Title: abhd-11.2 (ABHydrolase Domain containing homolog), Caenorhabditis elegans

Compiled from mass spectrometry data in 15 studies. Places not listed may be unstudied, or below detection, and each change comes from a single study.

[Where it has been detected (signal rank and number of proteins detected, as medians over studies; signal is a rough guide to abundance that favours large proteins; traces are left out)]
dauer larva; no. 1100 of 3100 (1 study)
larva; no. 1500 of 3300 (1 study)
whole animal; no. 2200 of 5000 (3 studies, 1800 to 3000)
whole body; no. 2300 of 5100 (4 studies, 830 to 2900)
whole organism; no. 2400 of 5100 (3 studies, 2400 to 2600)
young adult; no. 3500 of 5200 (2 studies, 3300 to 3700)

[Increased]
whole adult C. elegans worms | day 15 vs day 1 of adulthood, wild type | 1.5× (n=4)

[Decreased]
whole daf-2(e1370) mutant Caenorhabditis elegans larvae | L3 larvae (exiting dauer) vs dauer larvae | 2.6× (n=3)
insoluble protein aggregates from Caenorhabditis elegans | day 6 vs day 0, wild type | 2.1× (n=3)
whole adult C. elegans worms | daf-2(e1370) vs wild type, both at day 15 of adulthood | 2.3× (n=4)

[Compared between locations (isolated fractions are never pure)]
Caenorhabditis elegans | gonad vs intestine, tissue pooled from five worms | 7.7× lower (n=4)